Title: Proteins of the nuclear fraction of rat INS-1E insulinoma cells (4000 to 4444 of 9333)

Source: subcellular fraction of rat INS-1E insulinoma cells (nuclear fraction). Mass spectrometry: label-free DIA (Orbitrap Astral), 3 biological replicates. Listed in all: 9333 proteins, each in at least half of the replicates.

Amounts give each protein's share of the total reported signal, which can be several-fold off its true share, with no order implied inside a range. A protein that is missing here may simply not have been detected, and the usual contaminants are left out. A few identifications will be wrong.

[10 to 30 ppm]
- Agap1 ArfGAP with GTPase domain, ankyrin repeat and PH domain 1
- Agap3 Arf-GAP with GTPase, ANK repeat and PH domain-containing protein 3
- Alg6 Dolichyl pyrophosphate Man9GlcNAc2 alpha-1,3-glucosyltransferase
- Ambra1 Activating molecule in BECN1-regulated autophagy protein 1
- Anxa4 Annexin
- Anxa5 Annexin A5
- Anxa7 Annexin
- Atf6b Activating transcription factor 6 beta
- Atxn2 Ataxin 2
- Aup1 Lipid droplet-regulating VLDL assembly factor AUP1
- Babam1 BRISC and BRCA1-A complex member 1
- Bag5 BAG family molecular chaperone regulator 5
- Bard1 BRCA1-associated RING domain protein 1
- Baz1a Bromodomain adjacent to zinc finger domain protein 1A
- Bcl2 Apoptosis regulator Bcl-2
- Birc6 Dual E2 ubiquitin-conjugating enzyme/E3 ubiquitin-protein ligase BIRC6
- Btbd8 BTB/POZ domain-containing protein 8
- Cbfa2t3 CBFA2/RUNX1 partner transcriptional co-repressor 3
- Ccdc112 Coiled-coil domain containing 112
- Cep162 Centrosomal protein of 162 kDa
- Chd1l Chromodomain helicase DNA binding protein 1-like
- Chd8 Chromodomain-helicase-DNA-binding protein 8
- Ckap2l Cytoskeleton associated protein 2-like
- Cmpk2 Cytidine/uridine monophosphate kinase 2
- Cmtm4 CKLF-like MARVEL transmembrane domain containing 4
- Cnot8 poly(A)-specific ribonuclease
- Cpt1c Palmitoyl thioesterase CPT1C
- Cyth2 Cytohesin-2
- Decr2 Peroxisomal 2,4-dienoyl-CoA reductase [(3E)-enoyl-CoA-producing]
- Det1 DET1 partner of COP1 E3 ubiquitin ligase
- Dicer1 ribonuclease III
- Disp2 Protein dispatched homolog 2
- Dnase1l1 Deoxyribonuclease-1-like 1
- Dnpep Aspartyl aminopeptidase
- Dock11 Dedicator of cytokinesis 11
- Eif3j Eukaryotic translation initiation factor 3 subunit J
- ENSRNOG00000068816 Large ribosomal subunit protein mL50
- Exoc2 Exocyst complex component 2
- Fads6 Fatty acid desaturase 6
- Fancd2 Fanconi anemia group D2 protein homolog
- Fbxl20 F-box and leucine-rich repeat protein 20
- Fbxo10 F-box only protein 10
- Fkbp4 Peptidyl-prolyl cis-trans isomerase FKBP4
- Fkbp5 Peptidyl-prolyl cis-trans isomerase FKBP5
- Flrt1 Leucine-rich repeat transmembrane protein FLRT1
- Glis3 GLIS family zinc finger 3
- Glrx5 Glutaredoxin-related protein 5, mitochondrial
- Gpam Glycerol-3-phosphate acyltransferase 1, mitochondrial
- Gtpbp1 GTP-binding protein 1
- Iars1 Isoleucine--tRNA ligase, cytoplasmic
- Ica1 Islet cell autoantigen 1
- Ift80 Intraflagellar transport protein 80 homolog
- Irs2 Insulin receptor substrate 2
- Itgb3bp Centromere protein R
- Jcad Junctional cadherin 5 associated
- Jmjd6 Bifunctional arginine demethylase and lysyl-hydroxylase JMJD6
- Kif7 Kinesin family member 7
- Klhdc2 Kelch domain-containing protein 2
- Klhl12 Kelch-like family member 12
- Lpl Lipoprotein lipase
- Lztr1 Leucine zipper like post translational regulator 1
- Map1s Microtubule-associated protein 1S
- Mapk1 Mitogen-activated protein kinase 1
- Mapk8 Stress-activated protein kinase JNK
- Marchf5 E3 ubiquitin-protein ligase MARCHF5
- Marcks Myristoylated alanine-rich C-kinase substrate
- Mcat Malonyl-CoA-acyl carrier protein transacylase
- Mcm10 Protein MCM10 homolog
- Mecr Enoyl-[acyl-carrier-protein] reductase, mitochondrial
- Melk non-specific serine/threonine protein kinase
- Mettl9 Methyltransferase 9, His-X-His N1(pi)-histidine
- Mff Mitochondrial fission factor
- Mfsd8 Major facilitator superfamily domain containing 8
- Mideas Mitotic deacetylase associated SANT domain protein
- Mpc1 Mitochondrial pyruvate carrier
- Mrpl2 Large ribosomal subunit protein uL2m
- Mrpl33 Large ribosomal subunit protein bL33m
- Mrps15 Small ribosomal subunit protein uS15m
- Mvp Major vault protein
- Myadm Myeloid-associated differentiation marker
- Naa15 N(alpha)-acetyltransferase 15, NatA auxiliary subunit
- Nbas NBAS subunit of NRZ tethering complex
- Nbeal2 Neurobeachin-like 2
- Nbn Nibrin
- Ncapg2 Non-SMC condensin II complex, subunit G2
- Ndufaf5 Arginine-hydroxylase NDUFAF5, mitochondrial
- Otud4 ubiquitinyl hydrolase 1
- Oxa1l OXA1L, mitochondrial inner membrane protein
- Pak2 Serine/threonine-protein kinase PAK 2
- Pcyt1a Choline-phosphate cytidylyltransferase A
- Pde2a Phosphodiesterase
- Pdlim1 PDZ and LIM domain protein 1
- Plekhb2 Pleckstrin homology domain containing B2
- Pnma2 PNMA family member 2
- Ppp6c Serine/threonine-protein phosphatase 6 catalytic subunit
- Prim2 DNA primase large subunit
- Prr14 Proline rich 14
- Ptpn2 Tyrosine-protein phosphatase non-receptor type
- Rap1gap Rap1 GTPase-activating protein
- Rnasek BPTF-associated chromatin complex component 1
- Rnf26 Ring finger protein 26
- Rnf40 E3 ubiquitin-protein ligase BRE1B
- Rnf41 RING-type E3 ubiquitin transferase
- Rnf6 RING-type E3 ubiquitin transferase
- Rpe Ribulose-phosphate 3-epimerase
- Rpgrip1l Rpgrip1-like
- Rrp9 U3 small nucleolar RNA-interacting protein 2
- Scaf4 SR-related CTD-associated factor 4
- Sdc1 Syndecan-1
- Sec31a Protein transport protein Sec31A
- Septin11 Septin-11
- Septin7 Septin-7
- Setd1b [histone H3]-lysine(4) N-methyltransferase
- Shprh SNF2 histone linker PHD RING helicase
- Slc39a14 Metal cation symporter ZIP14
- Slc6a17 Sodium-dependent neutral amino acid transporter SLC6A17
- Slirp SRA stem-loop-interacting RNA-binding protein, mitochondrial
- Smap2 Small ArfGAP2
- Snrnp48 Small nuclear ribonucleoprotein U11/U12 subunit 48
- Stat3 Signal transducer and activator of transcription 3
- Taf9 Transcription initiation factor TFIID subunit 9
- Tcf3 Transcription factor E2-alpha
- Tfcp2 Transcription factor CP2
- Tjap1 Tight junction associated protein 1
- Tmed3 Transmembrane emp24 domain-containing protein 3
- Tmem132a Transmembrane protein 132A
- Tp53bp1 TP53-binding protein 1
- Trappc6b Trafficking protein particle complex subunit 6B
- Trmt1l tRNA (guanine(27)-N(2))-dimethyltransferase
- Tsku Tsukushi
- Tspan6 Tetraspanin
- Ube2d3 Ubiquitin-conjugating enzyme E2 D3
- Ube4a Ubiquitin conjugation factor E4 A
- Ubxn7 UBX domain-containing protein 7
- Ugt1a7 UDP-glucuronosyltransferase 1A7
- Unc119 Protein unc-119 homolog A
- Unc80 Unc-80 homolog, NALCN channel complex subunit
- Usp15 Ubiquitin carboxyl-terminal hydrolase
- Vps8 VPS8 subunit of CORVET complex
- Wdr75 WD repeat-containing protein 75
- Xkr7 XK-related protein 7
- Xpo4 Exportin-4
- Zbtb47 Zinc finger and BTB domain containing 47
- Zfp27 Zinc finger protein 27
- Zfp496 Zinc finger protein 496
- Zfp618 Zinc finger protein 618
- Zfp780b Zinc finger protein 780B

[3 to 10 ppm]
- 2610008E11Rikl RIKEN cDNA 2610008E11 gene like
- Aacs Acetoacetyl-CoA synthetase
- Abcb6 ATP-binding cassette sub-family B member 6
- Abcg1 ATP binding cassette subfamily G member 1
- Abhd10 Palmitoyl-protein thioesterase ABHD10, mitochondrial
- Abhd4 (Lyso)-N-acylphosphatidylethanolamine lipase
- Ablim1 Actin-binding LIM protein 1
- Acadm Medium-chain specific acyl-CoA dehydrogenase, mitochondrial
- Acsl5 Long-chain-fatty-acid--CoA ligase 5
- Adamts17 ADAM metallopeptidase with thrombospondin type 1 motif, 17
- Adra2a Alpha-2A adrenergic receptor
- Aimp1 Aminoacyl tRNA synthetase complex-interacting multifunctional protein 1
- Akr1b1 aldose reductase
- Anapc4 Anaphase-promoting complex subunit 4
- Ano6 Anoctamin
- Arfgef3 ARFGEF family member 3
- Arfip1 Arfaptin-1
- Arid4a AT-rich interactive domain-containing protein 4A
- Atp6v1f V-type proton ATPase subunit F
- Atr Serine/threonine-protein kinase ATR
- Aurka Aurora kinase A
- Baiap2l1 BAR/IMD domain-containing adapter protein 2-like 1
- Bcam Basal cell adhesion molecule
- Bcl2l11 Bcl-2-like protein 11
- Bcorl1 BCL6 co-repressor-like 1
- Bex1 Protein BEX1-like
- Bicra BRD4 interacting chromatin remodeling complex associated protein
- C9h2orf49 Ashwin
- Cacna1d Voltage-dependent L-type calcium channel subunit alpha
- Cad Multifunctional protein CAD
- Camk2d calcium/calmodulin-dependent protein kinase
- Camkv CaM kinase-like vesicle-associated protein
- Carm1 Histone-arginine methyltransferase CARM1
- Carnmt1 Carnosine N-methyltransferase
- Cat Catalase
- Ccnb2 Cyclin B2
- Ccser2 Coiled-coil serine-rich protein 2
- Cd55 CD55 molecule (Cromer blood group)
- Cdan1 Codanin 1
- Cdkl5 Cyclin-dependent kinase-like 5
- Cdpf1 Cysteine-rich DPF motif domain-containing protein 1
- Cept1 Choline/ethanolaminephosphotransferase 1
- Cetn2 Centrin 2
- Cfl2 Cofilin 2
- Cggbp1 CGG triplet repeat binding protein 1
- Clasp2 Cytoplasmic linker associated protein 2
- Clock Circadian locomoter output cycles protein kaput
- Cops2 COP9 signalosome complex subunit 2
- Coq5 2-methoxy-6-polyprenyl-1,4-benzoquinol methylase, mitochondrial
- Cspp1 Centrosome and spindle pole associated protein 1
- Cyp51a1 Lanosterol 14-alpha demethylase
- Daam1 Disheveled-associated activator of morphogenesis 1
- Dars2 Aspartate--tRNA ligase, mitochondrial
- Ddx59 Probable ATP-dependent RNA helicase DDX59
- Dgkh Diacylglycerol kinase
- Dhrsx Polyprenol dehydrogenase
- Dlgap1 Disks large-associated protein 1
- Dnajb12 DnaJ heat shock protein family (Hsp40) member B12
- Dsn1 DSN1 component of MIS12 kinetochore complex
- Dtx2 E3 ubiquitin-protein ligase
- Eif2a Eukaryotic translation initiation factor 2A
- Elac2 Zinc phosphodiesterase ELAC protein 2
- Elf3 ETS-related transcription factor Elf-3
- Elp3 Elongator complex protein 3
- Eml4 Echinoderm microtubule-associated protein-like 4
- ENSRNOG00000064129 EF-hand domain-containing protein
- ENSRNOG00000065506 Uncharacterized protein
- ENSRNOG00000067512 Nondiscriminating glutamyl-tRNA synthetase EARS2, mitochondrial
- Ergic3 Endoplasmic reticulum-Golgi intermediate compartment protein
- Exoc4 Exocyst complex component Sec8
- Fabp5 Fatty acid-binding protein 5
- Fam78b Family with sequence similarity 78, member B
- Fam8a1 Family with sequence similarity 8, member A1
- Fbxw11 F-box and WD repeat domain containing 11
- Ffar1 Free fatty acid receptor 1
- Foxj3 Forkhead box J3
- Frmd8 FERM domain-containing protein 8
- Frrs1l DOMON domain-containing protein FRRS1L
- Frs2 Fibroblast growth factor receptor substrate 2
- Fth1 Ferritin heavy chain
- Fubp1 Far upstream element-binding protein 1
- Fuca2 Plasma alpha-L-fucosidase
- Gabra4 Gamma-aminobutyric acid receptor subunit alpha-4
- Gbf1 Golgi brefeldin A resistant guanine nucleotide exchange factor 1
- Gga3 ADP-ribosylation factor-binding protein GGA3
- Ggcx Vitamin K-dependent gamma-carboxylase
- Gjd2 Gap junction delta-2 protein
- Glrx3 PKC-interacting cousin of thioredoxin
- Gng3 Guanine nucleotide-binding protein subunit gamma
- Golph3 Golgi phosphoprotein 3
- Golt1b Golgi transport 1B
- Gorasp1 Golgi reassembly-stacking protein 1
- Gosr1 Golgi SNAP receptor complex member 1
- Gpaa1 Glycosylphosphatidylinositol anchor attachment 1
- Gpatch11 G patch domain-containing protein 11
- Gpatch4 G patch domain-containing protein 4
- Gpr107 Protein GPR107
- Gstk1 Glutathione S-transferase kappa 1
- Gstm7 Glutathione S-transferase Mu 7
- Gsto1 Glutathione S-transferase omega-1
- Gstz1 Maleylacetoacetate isomerase
- Hacd2 Very-long-chain (3R)-3-hydroxyacyl-CoA dehydratase
- Hax1 HCLS1-associated protein X-1
- Helz2 3'-5' exoribonuclease HELZ2
- Herc1 HECT and RLD domain containing E3 ubiquitin protein ligase family member 1
- Hgs Hepatocyte growth factor-regulated tyrosine kinase substrate
- Hmga1 High mobility group protein HMG-I/HMG-Y
- Idi1 Isopentenyl-diphosphate Delta-isomerase 1
- Igsf9b Protein turtle homolog B
- Ino80d INO80 complex subunit D
- Ipo4 Importin 4
- Isg20l2 Interferon-stimulated 20 kDa exonuclease-like 2
- Itpr1 Inositol 1,4,5-trisphosphate receptor
- Itprid2 ITPR interacting domain containing 2
- Kcnd1 A-type voltage-gated potassium channel KCND1
- Kgd4 Alpha-ketoglutarate dehydrogenase subunit 4
- Knl1 Kinetochore scaffold 1
- Krcc1 Lysine-rich coiled-coil protein 1
- Lancl2 LanC-like protein 2
- Lars2 leucine--tRNA ligase
- Lgmn Legumain
- Lhpp Phospholysine phosphohistidine inorganic pyrophosphate phosphatase
- Lig3 DNA ligase
- Lman2l Lectin, mannose-binding 2-like
- Ltbp3 Latent transforming growth factor beta binding protein 3
- Lzts1 Leucine zipper putative tumor suppressor 1
- Lzts3 Leucine zipper tumor suppressor family member 3
- Madd MAP kinase-activating death domain protein
- Magt1 Dolichyl-diphosphooligosaccharide--protein glycosyltransferase subunit MAGT1
- Man2a2 Alpha-mannosidase
- Mapk13 mitogen-activated protein kinase
- Mapk8ip1 C-Jun-amino-terminal kinase-interacting protein 1
- Med18 Mediator of RNA polymerase II transcription subunit 18
- Med20 Mediator of RNA polymerase II transcription subunit 20
- Mettl3 mRNA m(6)A methyltransferase
- Mfn2 Mitofusin-2
- Mfsd10 Major facilitator superfamily domain-containing protein 10
- Mia2 MIA SH3 domain ER export factor 2
- Mks1 MKS transition zone complex subunit 1
- Mllt10 MLLT10, histone lysine methyltransferase DOT1L cofactor
- Mlxip MLX interacting protein
- Mmgt1 ER membrane protein complex subunit 5
- Mob1b MOB kinase activator 1B
- Morc2 MORC family CW-type zinc finger 2
- Mospd3 Motile sperm domain-containing protein 3
- Mrm3 Mitochondrial rRNA methyltransferase 3
- Mrpl34 Large ribosomal subunit protein bL34m
- Mrpl35 Large ribosomal subunit protein bL35m
- Mrpl42 Large ribosomal subunit protein mL42
- Mrpl49 Large ribosomal subunit protein mL49
- Mrps30 Mitochondrial ribosomal protein S30
- Mtmr1 phosphatidylinositol-3,5-bisphosphate 3-phosphatase
- Myo6 Unconventional myosin-VI
- Myo7b Unconventional myosin-VIIb
- Mzt2b Mitotic spindle organizing protein 2B
- Nacc2 Nucleus accumbens-associated protein 2
- Nans N-acetylneuraminate-9-phosphate synthase
- Ncapd2 Condensin complex subunit 1
- Noct Nocturnin
- Ns5atp4 LOC361985 protein
- Nsfl1c NSFL1 cofactor p47
- Nucks1 Nuclear ubiquitous casein and cyclin-dependent kinase substrate 1
- Nudcd1 NudC domain-containing protein 1
- Onecut2 One cut homeobox 2
- Osbpl5 Oxysterol-binding protein
- Osbpl9 Oxysterol-binding protein
- Otub1 Ubiquitin thioesterase OTUB1
- Pam16 Presequence translocase associated motor 16
- Parp3 Poly [ADP-ribose] polymerase
- Pbld2 Phenazine biosynthesis-like protein domain containing 2
- Pcdhgb7 Protocadherin gamma subfamily B, 7
- Pcgf6 Polycomb group RING finger protein 6
- Pde8a Phosphodiesterase
- Pex6 Peroxisomal ATPase PEX6
- Phax Phosphorylated adapter RNA export protein
- Phf8 Histone lysine demethylase PHF8
- Phip Pleckstrin homology domain interacting protein
- Pigt Phosphatidylinositol glycan anchor biosynthesis, class T
- Pih1d1 PIH1 domain-containing protein 1
- Pip4k2b Phosphatidylinositol 5-phosphate 4-kinase type-2 beta
- Pithd1 PITH domain-containing protein 1
- Polr3c DNA-directed RNA polymerase III subunit RPC3
- Pomt2 Dolichyl-phosphate-mannose--protein mannosyltransferase
- Ppa1 inorganic diphosphatase
- Ppfia2 PTPRF interacting protein alpha 2
- Ppl Periplakin
- Ppp4r3a SMEK homolog 1
- Prdm15 PR/SET domain 15
- Prepl Prolyl endopeptidase
- Prickle1 Prickle-like protein 1
- Prim1 DNA primase
- Pros1 Vitamin K-dependent protein S
- Prxl2a Peroxiredoxin-like 2A
- Psmd5 26S proteasome non-ATPase regulatory subunit 5
- Ptpdc1 Protein tyrosine phosphatase domain containing 1
- Ptpra Receptor-type tyrosine-protein phosphatase alpha
- Pus7l Pseudouridine synthase 7 like
- Qsox1 Sulfhydryl oxidase 1
- Rabl3 Rab-like protein 3
- Rad18 E3 ubiquitin-protein ligase RAD18
- Rbak RB-associated KRAB zinc finger
- Rbm11 RNA binding motif protein 11
- Rcc1l RCC1-like G exchanging factor-like protein
- Rnf213 Ring finger protein 213
- Ro60 Ro60, Y RNA binding protein
- Rpa2 Replication protein A 32 kDa subunit
- Rps6ka1 Ribosomal protein S6 kinase
- Satb2 DNA-binding protein SATB
- Sco1 Synthesis of cytochrome C oxidase 1
- Sdhd Succinate dehydrogenase [ubiquinone] cytochrome b small subunit, mitochondrial
- Sdk2 Sidekick cell adhesion molecule 2
- Sec23ip SEC23-interacting protein
- Sec61a2 SEC61 translocon subunit alpha 2
- Septin2 Septin-2
- Setd1a [histone H3]-lysine(4) N-methyltransferase
- Sgf29 SAGA-associated factor 29
- Sigmar1 Sigma non-opioid intracellular receptor 1
- Slc15a4 Solute carrier family 15 member 4
- Slc16a1 Monocarboxylate transporter 1
- Slc1a4 Amino acid transporter
- Slc25a31 ADP/ATP translocase
- Slc30a6 Zinc transporter 6
- Slc33a1 Acetyl-coenzyme A transporter 1
- Slc36a1 Proton-coupled amino acid transporter 1
- Slc8a2 Sodium/calcium exchanger 2
- Smpd1 Sphingomyelin phosphodiesterase
- Smpd2 Sphingomyelin phosphodiesterase 2
- Smpdl3b Acid sphingomyelinase-like phosphodiesterase
- Sp2 Sp2 transcription factor
- Sp3 Sp3 transcription factor
- Spin4 Spindlin family, member 4
- Spint2 Kunitz-type protease inhibitor 2
- Spty2d1 Protein SPT2 homolog
- St3gal4 CMP-N-acetylneuraminate-beta-galactosamide-alpha-2,3-sialyltransferase 4
- Stim2 Stromal interaction molecule 2
- Stxbp5 Syntaxin-binding protein 5
- Suco SUN domain containing ossification factor
- Tbc1d8b TBC1 domain family member 8B
- Thoc2l THO complex subunit 2
- Tigd2 Tigger transposable element derived 2
- Tkt Transketolase
- Tle1 TLE family member 1, transcriptional corepressor
- Tln1 Talin 1
- Tmem147 BOS complex subunit TMEM147
- Tmem190 Transmembrane protein 238
- Tmem231 Transmembrane protein 231
- Tmem38a Trimeric intracellular cation channel type A
- Tmem97 Sigma intracellular receptor 2
- Tmf1 TATA element modulatory factor 1
- Tns3 Tensin 3
- Top3a DNA topoisomerase
- Tpcn1 Two pore calcium channel protein 1
- Tpt1 Translationally-controlled tumor protein
- Traf6 TNF receptor-associated factor 6
- Trir Telomerase RNA component interacting RNase
- Trmt112 Multifunctional methyltransferase subunit TRM112-like protein
- Troap Trophinin associated protein
- Tspan31 Tetraspanin-31
- Tspyl2 Testis-specific Y-encoded-like protein 2
- Ttc17 Tetratricopeptide repeat protein 17
- Ttf1 Transcription termination factor 1
- Tut4 RNA uridylyltransferase
- Ube2v1l1 Ubiquitin conjugating enzyme E2 V1
- Ubl3 Ubiquitin-like protein 3
- Ubn1 Ubinuclein 1
- Uck1 Uridine-cytidine kinase
- Umps Uridine 5'-monophosphate synthase
- Unc79 Unc-79 homolog, NALCN channel complex subunit
- Urgcp Upregulator of cell proliferation
- Usp14 Ubiquitin carboxyl-terminal hydrolase
- Usp20 Ubiquitin carboxyl-terminal hydrolase
- Vps35l VPS35 endosomal protein-sorting factor-like
- Vps51 Vacuolar protein sorting-associated protein 51 homolog
- Vwa5al1 von Willebrand factor A domain-containing protein 5A
- Wac WW domain-containing adaptor with coiled-coil
- Washc5 WASH complex subunit 5
- Wdr70 WD repeat-containing protein 70
- Wdr91 WD repeat-containing protein 91
- Wfs1 Wolframin ER transmembrane glycoprotein
- Wnt4 Protein Wnt
- Yars2 Tyrosine--tRNA ligase, mitochondrial
- Yipf6 Protein YIPF6
- Yjefn3 NADH dehydrogenase [ubiquinone] 1 alpha subcomplex subunit 13
- Zc3h10 Zinc finger CCCH type containing 10
- Zc3h7b Zinc finger CCCH-type containing 7B
- Zfp142 Zinc finger protein 142
- Zfp317 Zinc finger protein 317
- Zfp438 Zinc finger protein 438
- Zfp664 Zinc finger protein 664
- Zfp764 Zinc finger protein 764
- Zfp92 ZFP92 zinc finger protein
- Zfp939 Zinc finger protein 939
- Zfp958 Arg3.1/Arc mRNA-binding zinc finger protein
- Zkscan3 Zinc finger protein 307
- Znf24 Zinc finger protein 24
- Znf624l Zinc finger protein 624 like
- Zscan20 Zinc finger and SCAN domain containing 20
- Zswim1 Zinc finger, SWIM-type containing 1